Title: Protein abundance in human Calu-3 lung epithelial cells 2 h after SARS-CoV-2 infection (1 to 381 of 7622)

Calu-3 human lung adenocarcinoma cells, which express the ACE2 receptor and the TMPRSS2 protease that SARS-CoV-2 uses to enter cells, were infected with SARS-CoV-2 at a multiplicity of infection of 5. The inoculum was removed after one hour, and cells were harvested 2 hours after infection. Whole-cell proteins were measured by label-free data-independent acquisition mass spectrometry.

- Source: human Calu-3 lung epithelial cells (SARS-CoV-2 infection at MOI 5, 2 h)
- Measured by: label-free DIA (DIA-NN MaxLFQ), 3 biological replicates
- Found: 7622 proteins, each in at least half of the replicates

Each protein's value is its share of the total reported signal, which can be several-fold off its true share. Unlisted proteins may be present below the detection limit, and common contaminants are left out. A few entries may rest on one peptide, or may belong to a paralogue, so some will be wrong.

H4C1 (Histone H4): 1.9%; KRT8 (Keratin, type II cytoskeletal 8): 1.8%; KRT19 (Keratin, type I cytoskeletal 19): 1.4%; S100A6 (Protein S100-A6): 1.3%; PPIA (Peptidyl-prolyl cis-trans isomerase A): 1.2%; KRT18 (Keratin, type I cytoskeletal 18): 1.1%; PKM (Pyruvate kinase PKM): 0.95%; KRT7 (Keratin, type II cytoskeletal 7): 0.85%; GAPDH (Glyceraldehyde-3-phosphate dehydrogenase): 0.79%; ANXA2 (Annexin A2): 0.69%; HSPE1 (10 kDa heat shock protein, mitochondrial): 0.67%; HSPD1 (60 kDa heat shock protein, mitochondrial): 0.63%; PFN1 (Profilin-1): 0.62%; CLIC1 (Chloride intracellular channel protein 1): 0.59%; ALDOA (Fructose-bisphosphate aldolase A): 0.57%; HNRNPA2B1 (Heterogeneous nuclear ribonucleoproteins A2/B1): 0.55%; ANXA4 (Annexin A4): 0.48%; ENO1 (Alpha-enolase): 0.48%; HSP90B1 (Endoplasmin): 0.46%; HSPA5 (Endoplasmic reticulum chaperone BiP): 0.46%; HSPA8 (Heat shock cognate 71 kDa protein): 0.44%; TPI1 (Triosephosphate isomerase): 0.44%; LDHA (L-lactate dehydrogenase A chain): 0.43%; PPIB (Peptidyl-prolyl cis-trans isomerase B): 0.43%; PGK1 (Phosphoglycerate kinase 1): 0.42%.
LDHB (L-lactate dehydrogenase B chain): 0.4%; PRDX6 (Peroxiredoxin-6): 0.38%; HSP90AB1 (Heat shock protein HSP 90-beta): 0.38%; PRDX1 (Peroxiredoxin-1): 0.36%; PLEC (Plectin): 0.36%; NPM1 (Nucleophosmin): 0.35%; TAGLN2 (Transgelin-2): 0.34%; YWHAZ (14-3-3 protein zeta/delta): 0.34%; ANXA1 (Annexin A1): 0.34%; PDIA6 (Protein disulfide-isomerase A6): 0.33%; HSPA9 (Stress-70 protein, mitochondrial): 0.31%; MIEN1 (Migration and invasion enhancer 1): 0.31%; CANX (Calnexin): 0.3%; EZR (Ezrin): 0.29%; AHNAK (Neuroblast differentiation-associated protein AHNAK): 0.29%; RPL4 (Large ribosomal subunit protein uL4): 0.28%; RAN (GTP-binding nuclear protein Ran): 0.28%; ATP5F1A (ATP synthase F(1) complex subunit alpha, mitochondrial): 0.27%; PDIA3 (Protein disulfide-isomerase A3): 0.27%; RPL19 (Large ribosomal subunit protein eL19): 0.27%; H1-5 (Histone H1.5): 0.26%; MYH9 (Myosin-9): 0.26%; HMGA1 (High mobility group protein HMG-I/HMG-Y): 0.26%; RPL27A (Large ribosomal subunit protein uL15): 0.25%; HSP90AA1 (Heat shock protein HSP 90-alpha): 0.25%.
AGR2 (Anterior gradient protein 2 homolog): 0.25%; PSAP (Prosaposin): 0.24%; SLC25A3 (Solute carrier family 25 member 3): 0.24%; NCL (Nucleolin): 0.24%; P4HB (Protein disulfide-isomerase): 0.24%; TXN (Thioredoxin): 0.24%; YWHAB (14-3-3 protein beta/alpha): 0.24%; RPL29 (Large ribosomal subunit protein eL29): 0.24%; ATP5F1B (ATP synthase F(1) complex subunit beta, mitochondrial): 0.23%; LASP1 (LIM and SH3 domain protein 1): 0.22%; ANXA5 (Annexin A5): 0.22%; LMNA (Prelamin-A/C): 0.21%; HNRNPC (Heterogeneous nuclear ribonucleoproteins C1/C2): 0.21%; RPS8 (Small ribosomal subunit protein eS8): 0.21%; NIN (Ninein): 0.2%; VIM (Vimentin): 0.2%; TKT (Transketolase): 0.2%; RPS14 (Small ribosomal subunit protein uS11): 0.2%; S100A11 (Protein S100-A11): 0.2%; TUFM (Elongation factor Tu, mitochondrial): 0.19%; VDAC2 (Non-selective voltage-gated ion channel VDAC2): 0.19%; FLNA (Filamin-A): 0.19%; HNRNPK (Heterogeneous nuclear ribonucleoprotein K): 0.19%; EEF2 (Elongation factor 2): 0.19%; RPSA (Small ribosomal subunit protein uS2): 0.18%.
RPL6 (Large ribosomal subunit protein eL6): 0.18%; GSTP1 (Glutathione S-transferase P): 0.18%; RPS3 (Small ribosomal subunit protein uS3): 0.17%; MYL6 (Myosin light polypeptide 6): 0.17%; VDAC1 (Non-selective voltage-gated ion channel VDAC1): 0.17%; RPL18 (Large ribosomal subunit protein eL18): 0.17%; RPS16 (Small ribosomal subunit protein uS9): 0.17%; RPLP1 (Large ribosomal subunit protein P1): 0.16%; HNRNPU (Heterogeneous nuclear ribonucleoprotein U): 0.16%; CFL1 (Cofilin-1): 0.16%; RPS9 (Small ribosomal subunit protein uS4): 0.16%; RTN4 (Reticulon-4): 0.16%; TGM2 (Protein-glutamine gamma-glutamyltransferase 2): 0.16%; TUBB4B (Tubulin beta-4B chain): 0.16%; MDH1 (Malate dehydrogenase, cytoplasmic): 0.16%; PDIA4 (Protein disulfide-isomerase A4): 0.16%; TALDO1 (Transaldolase): 0.15%; STIP1 (Stress-induced-phosphoprotein 1): 0.15%; RPL23A (Large ribosomal subunit protein uL23): 0.15%; RPS25 (Small ribosomal subunit protein eS25): 0.15%; TPM3 (Tropomyosin alpha-3 chain): 0.15%; RACK1 (Small ribosomal subunit protein RACK1): 0.15%; GPI (Glucose-6-phosphate isomerase): 0.15%; HNRNPA1 (Heterogeneous nuclear ribonucleoprotein A1): 0.15%; HNRNPD (Heterogeneous nuclear ribonucleoprotein D0): 0.15%.
RPL31 (Large ribosomal subunit protein eL31): 0.15%; ACTN4 (Alpha-actinin-4): 0.15%; MDH2 (Malate dehydrogenase, mitochondrial): 0.15%; CAP1 (Adenylyl cyclase-associated protein 1): 0.14%; RPS6 (Small ribosomal subunit protein eS6): 0.14%; ENO3 (Beta-enolase): 0.14%; RPL13 (Large ribosomal subunit protein eL13): 0.14%; PCBP1 (Poly(rC)-binding protein 1): 0.14%; SRSF3 (Serine/arginine-rich splicing factor 3): 0.14%; RPS2 (Small ribosomal subunit protein uS5): 0.14%; CTSD (Cathepsin D): 0.14%; RPLP2 (Large ribosomal subunit protein P2): 0.14%; PTGES3 (Prostaglandin E synthase 3): 0.14%; RPL12 (Large ribosomal subunit protein uL11): 0.14%; RPS7 (Small ribosomal subunit protein eS7): 0.14%; MT-CO2 (Cytochrome c oxidase subunit 2): 0.14%; G6PD (Glucose-6-phosphate 1-dehydrogenase): 0.13%; RPL22 (Large ribosomal subunit protein eL22): 0.13%; RPL8 (Large ribosomal subunit protein uL2): 0.13%; LGALS3 (Galectin-3): 0.13%; S100A10 (Protein S100-A10): 0.13%; ALDH1A3 (Retinaldehyde dehydrogenase 3): 0.13%; SNRPE (Small nuclear ribonucleoprotein E): 0.13%; CCT8 (T-complex protein 1 subunit theta): 0.13%; NAMPT (Nicotinamide phosphoribosyltransferase): 0.13%.
RPL10A (Large ribosomal subunit protein uL1): 0.13%; LGALS4 (Galectin-4): 0.13%; ALDOC (Fructose-bisphosphate aldolase C): 0.13%; RPS18 (Small ribosomal subunit protein uS13): 0.13%; HNRNPAB (Heterogeneous nuclear ribonucleoprotein A/B): 0.12%; ITGB1 (Integrin beta-1): 0.12%; GRB7 (Growth factor receptor-bound protein 7): 0.12%; YWHAE (14-3-3 protein epsilon): 0.12%; RPS3A (Small ribosomal subunit protein eS1): 0.12%; IDH1 (Isocitrate dehydrogenase [NADP] cytoplasmic): 0.12%; RPL27 (Large ribosomal subunit protein eL27): 0.12%; ATP1B1 (Sodium/potassium-transporting ATPase subunit beta-1): 0.12%; ANXA11 (Annexin A11): 0.12%; XRCC5 (X-ray repair cross-complementing protein 5): 0.12%; RPS4X (Small ribosomal subunit protein eS4, X isoform): 0.12%; SLC25A5 (ADP/ATP translocase 2): 0.12%; RPL24 (Large ribosomal subunit protein eL24): 0.12%; RPS15A (Small ribosomal subunit protein uS8): 0.12%; YWHAQ (14-3-3 protein theta): 0.12%; MGST1 (Microsomal glutathione S-transferase 1): 0.12%; RPL14 (Large ribosomal subunit protein eL14): 0.12%; HNRNPM (Heterogeneous nuclear ribonucleoprotein M): 0.11%; CALR (Calreticulin): 0.11%; XRCC6 (X-ray repair cross-complementing protein 6): 0.11%; RPL7A (Large ribosomal subunit protein eL8): 0.11%.
LRRC59 (Leucine-rich repeat-containing protein 59): 0.11%; CMPK1 (UMP-CMP kinase): 0.11%; ATP5MG (ATP synthase F(0) complex subunit g, mitochondrial): 0.11%; EEF1D (Elongation factor 1-delta): 0.11%; EEF1G (Elongation factor 1-gamma): 0.11%; RPL11 (Large ribosomal subunit protein uL5): 0.11%; RPS28 (Small ribosomal subunit protein eS28): 0.11%; RPS23 (Small ribosomal subunit protein uS12): 0.11%; GOT2 (Aspartate aminotransferase, mitochondrial): 0.1%; SYNCRIP (Heterogeneous nuclear ribonucleoprotein Q): 0.1%; GLO1 (Lactoylglutathione lyase): 0.1%; RPL15 (Large ribosomal subunit protein eL15): 0.1%; RAB7A (Ras-related protein Rab-7a): 0.1%; MVP (Major vault protein): 0.1%; ERP29 (Endoplasmic reticulum resident protein 29): 0.1%; FASN (Fatty acid synthase): 0.1%; YBX1 (Y-box-binding protein 1): 0.1%; WARS1 (Tryptophan--tRNA ligase, cytoplasmic): 0.1%; S100P (Protein S100-P): 0.1%; BCAP31 (B-cell receptor-associated protein 31): 0.1%; RPL7 (Large ribosomal subunit protein uL30): 0.1%; CYCS (Cytochrome c): 0.1%; RPL35A (Large ribosomal subunit protein eL33): 0.1%; ETFB (Electron transfer flavoprotein subunit beta): 0.099%; UBA1 (Ubiquitin-like modifier-activating enzyme 1): 0.099%.
NCEH1 (Neutral cholesterol ester hydrolase 1): 0.097%; CTTN (Src substrate cortactin): 0.097%; HSPA4 (Heat shock 70 kDa protein 4): 0.097%; TRIM28 (Transcription intermediary factor 1-beta): 0.097%; HNRNPA3 (Heterogeneous nuclear ribonucleoprotein A3): 0.096%; SOD1 (Superoxide dismutase [Cu-Zn]): 0.096%; CCT7 (T-complex protein 1 subunit eta): 0.096%; PPA2 (Inorganic pyrophosphatase 2, mitochondrial): 0.095%; GSR (Glutathione reductase, mitochondrial): 0.095%; ECH1 (Delta(3,5)-Delta(2,4)-dienoyl-CoA isomerase, mitochondrial): 0.094%; RPS20 (Small ribosomal subunit protein uS10): 0.094%; RPS21 (Small ribosomal subunit protein eS21): 0.094%; RPL23 (Large ribosomal subunit protein uL14): 0.093%; RPS11 (Small ribosomal subunit protein uS17): 0.093%; APRT (Adenine phosphoribosyltransferase): 0.093%; RPL32 (Large ribosomal subunit protein eL32): 0.092%; PRDX5 (Peroxiredoxin-5, mitochondrial): 0.092%; MACROH2A1 (Core histone macro-H2A.1): 0.092%; PARK7 (Parkinson disease protein 7): 0.092%; GANAB (Neutral alpha-glucosidase AB): 0.091%; TRAP1 (Heat shock protein 75 kDa, mitochondrial): 0.091%; EEF1B2 (Elongation factor 1-beta): 0.091%; COX4I1 (Cytochrome c oxidase subunit 4 isoform 1, mitochondrial): 0.09%; CCT4 (T-complex protein 1 subunit delta): 0.09%; CNDP2 (Cytosolic non-specific dipeptidase): 0.09%.
CCT2 (T-complex protein 1 subunit beta): 0.089%; NONO (Non-POU domain-containing octamer-binding protein): 0.088%; PSME1 (Proteasome activator complex subunit 1): 0.087%; CCT3 (T-complex protein 1 subunit gamma): 0.087%; FBL (rRNA 2'-O-methyltransferase fibrillarin): 0.087%; ACTR3 (Actin-related protein 3): 0.087%; ANP32A (Acidic leucine-rich nuclear phosphoprotein 32 family member A): 0.087%; TUBB (Tubulin beta chain): 0.086%; HDGF (Hepatoma-derived growth factor): 0.085%; UBAP2L (Ubiquitin-associated protein 2-like): 0.084%; RPL10 (60S ribosomal protein L10): 0.084%; TPD52L2 (Tumor protein D54): 0.084%; LCN2 (Neutrophil gelatinase-associated lipocalin): 0.083%; HSP90AB2P (Putative heat shock protein HSP 90-beta 2): 0.083%; RPS24 (Small ribosomal subunit protein eS24): 0.083%; EEF1A2 (Elongation factor 1-alpha 2): 0.083%; ETFA (Electron transfer flavoprotein subunit alpha, mitochondrial): 0.083%; CLTC (Clathrin heavy chain 1): 0.082%; HYOU1 (Hypoxia up-regulated protein 1): 0.081%; RPS12 (Small ribosomal subunit protein eS12): 0.081%; PTMA (Prothymosin alpha): 0.081%; HINT1 (Adenosine 5'-monophosphoramidase HINT1): 0.08%; VDAC3 (Non-selective voltage-gated ion channel VDAC3): 0.079%; RPN1 (Dolichyl-diphosphooligosaccharide--protein glycosyltransferase subunit 1): 0.078%; BLVRB (Flavin reductase (NADPH)): 0.078%.
PFKP (ATP-dependent 6-phosphofructokinase, platelet type): 0.078%; ERBB2 (Receptor tyrosine-protein kinase erbB-2): 0.078%; NACA (Nascent polypeptide-associated complex subunit alpha, muscle-specific form): 0.078%; RPL34 (Large ribosomal subunit protein eL34): 0.077%; CAPNS1 (Calpain small subunit 1): 0.077%; SFPQ (Splicing factor, proline- and glutamine-rich): 0.077%; PYGB (Glycogen phosphorylase, brain form): 0.077%; SEPTIN9 (Septin-9): 0.076%; VARS1 (Valine--tRNA ligase): 0.075%; KPNB1 (Importin subunit beta-1): 0.075%; PGD (6-phosphogluconate dehydrogenase, decarboxylating): 0.075%; COTL1 (Coactosin-like protein): 0.075%; PRDX3 (Thioredoxin-dependent peroxide reductase, mitochondrial): 0.075%; PA2G4 (Proliferation-associated protein 2G4): 0.074%; SRSF1 (Serine/arginine-rich splicing factor 1): 0.074%; RPL3 (Large ribosomal subunit protein uL3): 0.073%; ACTR2 (Actin-related protein 2): 0.073%; NARS1 (Asparagine--tRNA ligase, cytoplasmic): 0.072%; LCP1 (Plastin-2): 0.071%; RPL5 (Large ribosomal subunit protein uL18): 0.071%; SSBP1 (Single-stranded DNA-binding protein, mitochondrial): 0.071%; NUTF2 (Nuclear transport factor 2): 0.071%; PEBP1 (Phosphatidylethanolamine-binding protein 1): 0.07%; HSD17B12 (Very-long-chain 3-oxoacyl-CoA reductase): 0.07%; CRYZ (Quinone oxidoreductase): 0.07%.
CCT6A (T-complex protein 1 subunit zeta): 0.07%; RPLP0 (Large ribosomal subunit protein uL10): 0.069%; HADHA (Trifunctional enzyme subunit alpha, mitochondrial): 0.069%; RALY (RNA-binding protein Raly): 0.069%; EIF6 (Eukaryotic translation initiation factor 6): 0.069%; PHB1 (Prohibitin 1): 0.069%; VCL (Vinculin): 0.069%; ATIC (Bifunctional purine biosynthesis protein ATIC): 0.068%; CALU (Calumenin): 0.068%; HNRNPF (Heterogeneous nuclear ribonucleoprotein F): 0.068%; RPL9 (Large ribosomal subunit protein uL6): 0.068%; PCBD1 (Pterin-4-alpha-carbinolamine dehydratase): 0.068%; ARHGDIA (Rho GDP-dissociation inhibitor 1): 0.068%; RPS13 (Small ribosomal subunit protein uS15): 0.067%; FDPS (Farnesyl pyrophosphate synthase): 0.067%; YWHAG (14-3-3 protein gamma): 0.067%; RAB5C (Ras-related protein Rab-5C): 0.067%; GSTO1 (Glutathione S-transferase omega-1): 0.067%; EIF4A1 (Eukaryotic initiation factor 4A-I): 0.067%; LMNB1 (Lamin-B1): 0.066%; HM13 (Signal peptide peptidase): 0.066%; GARS1 (Glycine--tRNA ligase): 0.066%; RPL18A (Large ribosomal subunit protein eL20): 0.066%; ANXA3 (Annexin A3): 0.065%; AARS1 (Alanine--tRNA ligase, cytoplasmic): 0.065%.
VCP (Transitional endoplasmic reticulum ATPase): 0.065%; H3-7 (Histone H3-7): 0.065%; AHCY (Adenosylhomocysteinase): 0.065%; ATP1A1 (Sodium/potassium-transporting ATPase subunit alpha-1): 0.065%; CTSC (Dipeptidyl peptidase 1): 0.065%; PSMB2 (Proteasome subunit beta type-2): 0.065%; RUVBL1 (RuvB-like 1): 0.065%; SUB1 (Activated RNA polymerase II transcriptional coactivator p15): 0.064%; CCT6B (T-complex protein 1 subunit zeta-2): 0.064%; SHMT2 (Serine hydroxymethyltransferase, mitochondrial): 0.064%; GFPT1 (Glutamine--fructose-6-phosphate aminotransferase [isomerizing] 1): 0.064%; TMPO (Lamina-associated polypeptide 2, isoform alpha): 0.064%; PSMB1 (Proteasome subunit beta type-1): 0.064%; WDR1 (WD repeat-containing protein 1): 0.063%; ATP2A2 (Sarcoplasmic/endoplasmic reticulum calcium ATPase 2): 0.063%; COPA (Coatomer subunit alpha): 0.063%; SPTBN1 (Spectrin beta chain, non-erythrocytic 1): 0.062%; RPS5 (Small ribosomal subunit protein uS7): 0.062%; TMED10 (Transmembrane emp24 domain-containing protein 10): 0.062%; MATR3 (Matrin-3): 0.061%; RPL30 (Large ribosomal subunit protein eL30): 0.061%; TBCA (Tubulin-specific chaperone A): 0.061%; SNRPD3 (Small nuclear ribonucleoprotein Sm D3): 0.06%; RPS15 (Small ribosomal subunit protein uS19): 0.06%; CAPN2 (Calpain-2 catalytic subunit): 0.06%.
AK2 (Adenylate kinase 2, mitochondrial): 0.06%; CHMP4B (Charged multivesicular body protein 4b): 0.06%; SNRNP70 (U1 small nuclear ribonucleoprotein 70 kDa): 0.059%; LRPPRC (Leucine-rich PPR motif-containing protein, mitochondrial): 0.059%; PHB2 (Prohibitin-2): 0.059%; TCP1 (T-complex protein 1 subunit alpha): 0.059%; PSMA1 (Proteasome subunit alpha type-1): 0.058%; DHX9 (ATP-dependent RNA helicase A): 0.058%; PRKCSH (Glucosidase 2 subunit beta): 0.058%; RBMX (RNA-binding motif protein, X chromosome): 0.058%; SND1 (Staphylococcal nuclease domain-containing protein 1): 0.058%; CCT5 (T-complex protein 1 subunit epsilon): 0.058%; SLC3A2 (Amino acid transporter heavy chain SLC3A2): 0.058%; STMN1 (Stathmin): 0.057%; HNRNPA0 (Heterogeneous nuclear ribonucleoprotein A0): 0.057%; NME1 (Nucleoside diphosphate kinase A): 0.057%; YWHAH (14-3-3 protein eta): 0.057%; POLD1 (DNA polymerase delta catalytic subunit): 0.057%; FUS (RNA-binding protein FUS): 0.057%; TMSB4X (Thymosin beta-4): 0.056%; CSE1L (Exportin-2): 0.056%; PHGDH (D-3-phosphoglycerate dehydrogenase): 0.056%; CS (Citrate synthase, mitochondrial): 0.056%; PFN2 (Profilin-2): 0.056%; RUVBL2 (RuvB-like 2): 0.056%.
HNRNPL (Heterogeneous nuclear ribonucleoprotein L): 0.055%; DHCR24 (Delta(24)-sterol reductase): 0.055%; RPS19 (Small ribosomal subunit protein eS19): 0.055%; GSN (Gelsolin): 0.055%; PLS1 (Plastin-1): 0.055%; MIF (Macrophage migration inhibitory factor): 0.055%; SPTAN1 (Spectrin alpha chain, non-erythrocytic 1): 0.055%; RPL35 (Large ribosomal subunit protein uL29): 0.054%; IQGAP1 (Ras GTPase-activating-like protein IQGAP1): 0.054%; UBE2N (Ubiquitin-conjugating enzyme E2 N): 0.054%; TFRC (Transferrin receptor protein 1): 0.054%; DDOST (Dolichyl-diphosphooligosaccharide--protein glycosyltransferase 48 kDa subunit): 0.054%; PTBP2 (Polypyrimidine tract-binding protein 2): 0.054%; LMAN2 (Vesicular integral-membrane protein VIP36): 0.054%; PPP2R1A (Serine/threonine-protein phosphatase 2A 65 kDa regulatory subunit A alpha isoform): 0.054%; PSMC3 (26S proteasome regulatory subunit 6A): 0.054%; HSD17B4 (Peroxisomal multifunctional enzyme type 2): 0.053%; TUBA4A (Tubulin alpha-4A chain): 0.053%; GDI2 (Rab GDP dissociation inhibitor beta): 0.053%; ACTN1 (Alpha-actinin-1): 0.052%; PSMA6 (Proteasome subunit alpha type-6): 0.052%; LMAN1 (Protein ERGIC-53): 0.052%; FH (Fumarate hydratase, mitochondrial): 0.052%; HNRNPH1 (Heterogeneous nuclear ribonucleoprotein H): 0.052%; RPL21 (Large ribosomal subunit protein eL21): 0.052%.
VAPA (Vesicle-associated membrane protein-associated protein A): 0.052%; PCBP2 (Poly(rC)-binding protein 2): 0.052%; ARPC3 (Actin-related protein 2/3 complex subunit 3): 0.052%; HSPB1 (Heat shock protein beta-1): 0.052%; HSD17B10 (3-hydroxyacyl-CoA dehydrogenase type-2): 0.051%; CD44 (CD44 antigen): 0.05%; FKBP2 (Peptidyl-prolyl cis-trans isomerase FKBP2): 0.05%; RAC1 (Ras-related C3 botulinum toxin substrate 1): 0.05%; PSMA4 (Proteasome subunit alpha type-4): 0.05%; SRSF7 (Serine/arginine-rich splicing factor 7): 0.05%; SSR4 (Translocon-associated protein subunit delta): 0.05%; TXNDC17 (Thioredoxin domain-containing protein 17): 0.05%; JUP (Junction plakoglobin): 0.05%; BANF1 (Barrier-to-autointegration factor): 0.05%; NPEPPS (Puromycin-sensitive aminopeptidase): 0.049%; CKAP4 (Cytoskeleton-associated protein 4): 0.049%; CDC42 (Cell division control protein 42 homolog): 0.049%; HADHB (Trifunctional enzyme subunit beta, mitochondrial): 0.049%; RANBP1 (Ran-specific GTPase-activating protein): 0.049%; RPS26 (Small ribosomal subunit protein eS26): 0.048%; TMED9 (Transmembrane emp24 domain-containing protein 9): 0.048%; SSB (Lupus La protein): 0.048%; LGALS3BP (Galectin-3-binding protein): 0.048%; DBI (Acyl-CoA-binding protein): 0.048%; ACTBL2 (Beta-actin-like protein 2): 0.048%.
CD63 (CD63 antigen): 0.047%; AKR1B10 (Aldo-keto reductase family 1 member B10): 0.047%; PSMA5 (Proteasome subunit alpha type-5): 0.047%; MARCKS (Myristoylated alanine-rich C-kinase substrate): 0.047%; RPL28 (Large ribosomal subunit protein eL28): 0.047%; LSM3 (U6 snRNA-associated Sm-like protein LSm3): 0.047%.

Host proteins dominate the top of the list, led by histone H4 and the epithelial keratins 8, 19, 18 and 7, followed by glycolytic enzymes and chaperones. No viral protein is among the most abundant at this early time point.